**TCDM_02875 (Mitochondrial RNA binding complex 1 subunit) in Trypanosoma cruzi**

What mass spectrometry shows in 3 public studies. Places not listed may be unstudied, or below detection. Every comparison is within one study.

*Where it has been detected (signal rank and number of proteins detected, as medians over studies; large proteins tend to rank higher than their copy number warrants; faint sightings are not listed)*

cultured cells (Trypanosoma cruzi with Rattus norvegicus); no. 920 of 3100 (1 study)
cultured cells; no. 1100 of 3200 (3 studies, 530 to 1300)

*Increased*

Trypanosoma cruzi Sylvio X10 amastigotes purified from infected H9-C2 cardiomyocyte cultures vs Trypanosoma cruzi Sylvio X10 epimastigotes from axenic culture | amastigotes vs epimastigotes | 1.4× (n=4)
Trypanosoma cruzi Sylvio X10 cell culture-derived trypomastigotes from infected H9-C2 cardiomyocyte cultures vs Trypanosoma cruzi Sylvio X10 epimastigotes from axenic culture | cell-derived trypomastigotes vs epimastigotes | 2.1× (n=4)